His-Asn

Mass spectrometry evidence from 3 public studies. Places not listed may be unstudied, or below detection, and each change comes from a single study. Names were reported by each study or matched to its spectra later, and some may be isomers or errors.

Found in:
jejunum lumen (Homo sapiens)  1 study
intestinal lumen (Homo sapiens)  1 study
stool (Homo sapiens)  1 study
cecal contents (Mus musculus)  1 study
cecal contents (Mus musculus with Eggerthella lenta)  1 study
large intestine contents (Mus musculus)  1 study
large intestine contents (Mus musculus with Eggerthella lenta)  1 study
small intestine contents (Mus musculus)  1 study
small intestine contents (Mus musculus with Eggerthella lenta)  1 study